Myristoylated alanine-rich C-kinase substrate (Marcks), Mus musculus (entries 1 to 218 of 654)

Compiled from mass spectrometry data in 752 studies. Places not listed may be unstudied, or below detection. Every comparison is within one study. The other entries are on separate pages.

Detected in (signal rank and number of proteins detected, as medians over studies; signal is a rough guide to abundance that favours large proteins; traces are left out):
• mammary xenograft tumor (Homo sapiens with Mus musculus); #56 of 8100 (1 study)
• inhibitory forebrain neurons; #54 of 3800 (1 study)
• embryonic cerebral cortex; #95 of 6200 (2 studies, 45 to 140)
• MutuDC cells; #110 of 6400 (1 study)
• cortical GFP-negative cells; #84 of 3900 (2 studies, 68 to 100)
• embryo head; #130 of 7400 (1 study)
• brainstem; #130 of 5000 (2 studies, 50 to 220)
• microglia; #170 of 6100 (8 studies, middle half 100 to 320)
• cultured hippocampal neurons; #160 of 4400 (1 study)
• MEF cells; #180 of 5100 (1 study)
• cortical neurons; #190 of 4900 (9 studies, middle half 51 to 450)
• cultured microglia; #230 of 7000 (1 study)
• MC3T3 cells; #62 of 480 (1 study)
• neuroblastoma tumor; #270 of 8200 (2 studies, 240 to 290)
• splenic red pulp macrophages; #240 of 6400 (1 study)
• hypothalamus; #200 of 3900 (9 studies, middle half 130 to 390)
• RIL-175 cells; #140 of 1900 (1 study)
• dorsal root ganglion; #300 of 7900 (3 studies, 190 to 610)
• cardiac outflow tract; #260 of 6200 (1 study)
• cortico-hippocampal neurons; #210 of 3800 (1 study)
• kidney abscess (Mus musculus with Staphylococcus aureus); #160 of 2100 (1 study)
• cerebellum; #210 of 3500 (12 studies, middle half 110 to 350)
• pancreatic epithelial cells; #260 of 5400 (1 study)
• small intestine; #260 of 5200 (1 study)
• olfactory bulb; #220 of 3600 (3 studies, 180 to 940)
• muscle stem cells; #300 of 5900 (2 studies, 190 to 420)
• lymph node fibroblastic reticular cells; #220 of 2800 (1 study)
• neural stem cells; #260 of 3600 (4 studies, 2 to 460)
• gonadal adipose tissue; #350 of 6400 (1 study)
• circle of Willis; #270 of 4000 (1 study)
• motor cortex; #200 of 2100 (1 study)
• cortical cultures; #230 of 2700 (2 studies, 150 to 300)
• GT1-7 cells; #270 of 3700 (1 study)
• pancreatic cancer organoids; #320 of 5100 (1 study)
• pancreatic cancer cells; #380 of 7100 (1 study)
• tendon; #280 of 3600 (1 study)
• orthotopic ovarian tumor; #140 of 930 (1 study)
• neural retina; #370 of 6200 (2 studies, 240 to 500)
• hippocampal neurons; #410 of 7300 (2 studies, 170 to 640)
• back skin; #290 of 3600 (1 study)
• cortical cultures (Mus musculus with Human alphaherpesvirus 1); #310 of 4100 (1 study)
• sciatic nerve; #370 of 5500 (6 studies, 190 to 2800)
• podocytes; #430 of 7400 (1 study)
• frontal cortex; #330 of 4200 (3 studies, 300 to 710)
• large intestine; #440 of 7300 (1 study)
• thalamus; #390 of 5200 (2 studies, 320 to 460)
• spleen; #430 of 6300 (12 studies, middle half 370 to 940)
• head; #420 of 5800 (1 study)
• forebrain; #380 of 4700 (2 studies, 310 to 450)
• neural progenitor cells; #270 of 2400 (3 studies, 120 to 300)
• brain; #390 of 4700 (44 studies, middle half 210 to 890)
• MPC3 cells; #300 of 2500 (1 study)
• Pfa1 cells; #380 of 4100 (1 study)
• abscess interface (Mus musculus with Staphylococcus aureus); #280 of 2200 (1 study)
• retina; #340 of 3000 (16 studies, middle half 180 to 510)
• granulosa cells; #350 of 3200 (1 study)
• tenocytes; #490 of 6200 (1 study)
• marginal zone B cells; #430 of 4900 (1 study)
• C2C12 myoblasts; #260 of 1700 (1 study)
• splenic marginal zone B cells; #440 of 4900 (1 study)
• calvarial osteoblasts; #440 of 4800 (1 study)
• cortical neurons (Mus musculus with West Nile virus); #450 of 4800 (1 study)
• neocortex; #460 of 5100 (1 study)
• thymus; #580 of 7800 (3 studies, 230 to 1200)
• embryonic fibroblasts; #460 of 5000 (23 studies, middle half 260 to 740)
• mixed forebrain culture; #380 of 3300 (1 study)
• striatum; #460 of 4700 (11 studies, middle half 240 to 660)
• cerebral cortex; #450 of 4400 (16 studies, middle half 190 to 730)
• tail tendon; #340 of 2300 (1 study)
• CLU177 cells; #450 of 4100 (1 study)
• dentate gyrus granule cell layer; #430 of 3700 (1 study)
• Purkinje cells; #370 of 2600 (1 study)
• cortex; #370 of 2500 (5 studies, 87 to 850)
• spinal cord macrophages; #670 of 8400 (1 study)
• corpus callosum; #530 of 5100 (2 studies, 82 to 990)
• lung; #530 of 5000 (21 studies, middle half 260 to 920)
• KP-1 cells; #460 of 3600 (1 study)
• cardiac endothelial cells; #360 of 2100 (1 study)
• somites; #680 of 7500 (1 study)
• bone marrow-derived macrophages; #560 of 5100 (11 studies, middle half 430 to 800)
• synovial fluid; #350 of 2000 (1 study)
• hippocampus; #510 of 4200 (45 studies, middle half 320 to 780)
• bone marrow pro/pre-B cells; #520 of 4200 (1 study)
• subcutaneous white adipose tissue; #640 of 6100 (3 studies, 220 to 660)
• bEnd.3 cells; #600 of 5300 (2 studies, 450 to 760)
• medial forebrain bundle; #320 of 1500 (1 study)
• lung neutrophils; #520 of 4000 (2 studies, 510 to 540)
• nucleus accumbens; #360 of 1900 (3 studies, 320 to 1700)
• spinal cord stem cell cultures; #590 of 4900 (1 study)
• Neuro-2a cells; #610 of 5200 (4 studies, 300 to 820)
• stomach; #740 of 7700 (3 studies, 500 to 1200)
• suprachiasmatic nucleus; #330 of 1500 (1 study)
• gonadal white adipocytes; #750 of 7600 (1 study)
• skin fibroblasts; #640 of 5400 (1 study)
• renal proximal tubule cells; #400 of 2000 (1 study)
• lung tumor; #640 of 5000 (2 studies, 630 to 650)
• aortic arch; #380 of 1700 (1 study)
• preosteoclasts; #700 of 5600 (1 study)
• TtT/GF cells; #420 of 2000 (1 study)
• iKras PDAC cells; #670 of 5100 (1 study)
• cancer-associated fibroblasts; #700 of 5500 (1 study)
• ventral mesencephalon; #360 of 1500 (1 study)
• astrocytes; #780 of 6800 (2 studies, 340 to 1200)
• spinal cord neural stem cells; #700 of 5400 (1 study)
• NIH-3T3 cells; #650 of 4600 (8 studies, middle half 530 to 880)
• intestinal organoids; #650 of 4600 (3 studies, 280 to 1400)
• anterior presomitic mesoderm; #840 of 7500 (1 study)
• 3T3-L1 adipocytes; #530 of 3000 (1 study)
• mesangial cells; #580 of 3500 (1 study)
• muscle-tendon junction; #580 of 3400 (1 study)
• posterior presomitic mesoderm; #880 of 7400 (1 study)
• glomeruli; #1000 of 9700 (1 study)
• pancreas; #740 of 4800 (4 studies, 530 to 1300)
• small intestine epithelium; #740 of 4900 (1 study)
• colon epithelium (Mus musculus with Citrobacter rodentium); #850 of 6300 (1 study)
• glomerulus; #700 of 4200 (3 studies, 500 to 870)
• ventral tegmental area; #620 of 3200 (1 study)
• fibroblasts; #880 of 6400 (2 studies, 750 to 1000)
• spinal cord; #630 of 3300 (5 studies, 50 to 1500)
• hematopoietic stem cells; #790 of 5100 (2 studies)
• BV-2 cells; #730 of 4300 (4 studies, 670 to 3300)
• intestine; #980 of 7600 (3 studies, 420 to 1200)
• reprogrammed hepatocytes; #700 of 3800 (1 study)
• lens fiber cells; #550 of 2300 (1 study)
• bone marrow-derived macrophages (Mus musculus with Mycobacterium avium); #530 of 2100 (1 study)
• hippocampal CA pyramidal cell layer; #720 of 3800 (1 study)
• cecum; #770 of 4200 (1 study)
• epididymal white adipose tissue; #840 of 4800 (5 studies, 690 to 1100)
• retinal progenitor cells; #840 of 4700 (1 study)
• macrophages; #900 of 5500 (2 studies, 750 to 1100)
• peripheral nerve; #670 of 2900 (1 study)
• amniotic fluid; #290 of 530 (1 study)
• kidney medullary cells; #810 of 4200 (1 study)
• distal colon; #970 of 6000 (1 study)
• B16 cells; #940 of 5600 (1 study)
• proximal colon; #990 of 5900 (1 study)
• C2C12 cells; #1000 of 6100 (2 studies, 720 to 1300)
• liver endothelial cells; #840 of 4100 (1 study)
• blood plasma; #580 of 1900 (2 studies, 500 to 660)
• caudate putamen; #510 of 1500 (1 study)
• AML12 cells; #850 of 4100 (3 studies, 440 to 880)
• bone marrow-derived dendritic cells; #720 of 2900 (2 studies, 330 to 1100)
• intestinal epithelial cells; #1100 of 7300 (1 study)
• bone marrow stromal cells; #380 of 800 (1 study)
• lens; #760 of 3100 (2 studies, 430 to 1100)
• ileum; #1100 of 6100 (1 study)
• diaphragm; #1100 of 6100 (1 study)
• pericytes; #990 of 5000 (1 study)
• embryo; #1100 of 5700 (1 study)
• B16-F10 cells; #1200 of 7400 (1 study)
• midbrain; #1000 of 5100 (1 study)
• immortalized bone marrow-derived macrophages; #910 of 3900 (4 studies, 440 to 1500)
• superior mesenteric artery; #710 of 2400 (1 study)
• B cells; #1100 of 6000 (3 studies, 360 to 2100)
• liver sinusoidal endothelial cells; #1200 of 6500 (1 study)
• small cell lung cancer cells; #1100 of 5700 (1 study)
• heart left ventricle; #790 of 2900 (5 studies, 560 to 3000)
• ascites; #580 of 1500 (2 studies, 560 to 610)
• pancreatic islets; #1100 of 5500 (7 studies, 470 to 5300)
• KPK cells; #920 of 3700 (1 study)
• skin; #800 of 2600 (4 studies, 210 to 1400)
• brain endothelial cells; #1000 of 4300 (5 studies, 830 to 2000)
• cortical projection neurons; #590 of 1400 (1 study)
• ovary; #1300 of 6900 (2 studies, 430 to 2200)
• colon crypt stem cells; #630 of 1600 (1 study)
• prefrontal cortex; #1200 of 5600 (4 studies, 490 to 2100)
• kidney cortex; #660 of 1800 (1 study)
• cochlea; #560 of 1300 (1 study)
• peritoneal exudate cells; #1100 of 4700 (1 study)
• colon absorptive progenitor cells; #650 of 1600 (1 study)
• testis; #1200 of 5200 (9 studies, middle half 910 to 2300)
• colonic mucus; #630 of 1500 (1 study)
• hippocampal slice culture; #680 of 1800 (1 study)
• forebrain excitatory neurons; #1100 of 4700 (1 study)
• sublingual gland; #1000 of 3900 (1 study)
• muscle; #990 of 3500 (1 study)
• mammary tumor cells; #880 of 2700 (1 study)
• adipose tissue; #1400 of 6500 (1 study)
• aorta; #1100 of 4000 (4 studies, 600 to 2200)
• kidney; #1400 of 5900 (14 studies, middle half 1100 to 1800)
• medial prefrontal cortex; #870 of 2400 (1 study)
• EpH4 cells; #750 of 1800 (1 study)
• right ventricle; #1300 of 4900 (3 studies, 1200 to 2200)
• primary neurons; #1300 of 5000 (2 studies, 92 to 2500)
• lung adenocarcinoma cells; #1300 of 5500 (1 study)
• bone marrow-derived dendritic cells (Mus musculus with Murine coronavirus); #910 of 2600 (1 study)
• C2C12 myotubes; #1100 of 3800 (3 studies, 380 to 2500)
• bone marrow monocytes; #1200 of 4100 (1 study)
• bronchoalveolar lavage fluid; #590 of 1100 (1 study)
• hippocampal graft (Homo sapiens with Mus musculus); #1700 of 7600 (1 study)
• hepatocytes; #1400 of 5300 (2 studies, 580 to 2200)
• bone marrow; #1300 of 4400 (4 studies, 930 to 1600)
• subcutaneous adipose tissue; #1500 of 6200 (2 studies, 1100 to 2000)
• cecal submucosal edema; #880 of 2100 (1 study)
• lineage-negative bone marrow cells; #1200 of 4000 (1 study)
• alveolar macrophages; #1200 of 4000 (1 study)
• primary myoblasts; #1400 of 5000 (2 studies, 1000 to 1800)
• cerebrospinal fluid; #870 of 1900 (4 studies, 470 to 1300)
• activated B cells; #1800 of 7800 (2 studies, 190 to 3300)
• intestinal crypts; #1200 of 3800 (2 studies, 1200 to 1300)
• saliva; #1100 of 2700 (1 study)
• colon; #1200 of 3700 (10 studies, middle half 970 to 1600)
• visceral adipose tissue; #1600 of 6300 (2 studies, 1300 to 2000)
• blood progenitor cells; #1900 of 8300 (1 study)
• trachea; #750 of 1300 (1 study)
• cortical thymic epithelial cells; #1200 of 2900 (1 study)
• blastocyst; #1500 of 5100 (2 studies, 620 to 2500)
• femur; #1300 of 3700 (2 studies, 430 to 2200)
• glomerular endothelial cells; #1400 of 4000 (1 study)
• heart; #1400 of 3900 (25 studies, middle half 1100 to 1700)
• pancreatic ductal adenocarcinoma xenograft (Homo sapiens with Mus musculus); #1200 of 2800 (1 study)
• peritoneal macrophages; #1800 of 6800 (1 study)
• colon enterocytes; #850 of 1500 (1 study)
• MIN6 cells; #1600 of 5600 (2 studies, 1500 to 1800)
• cecal contents (microbial community with Mus musculus); #940 of 1800 (1 study)
• colon epithelial cells; #1500 of 4700 (5 studies, 510 to 1800)
• forepaw; #1300 of 3500 (1 study)
• spleen B cells; #1700 of 5900 (2 studies, 1000 to 2400)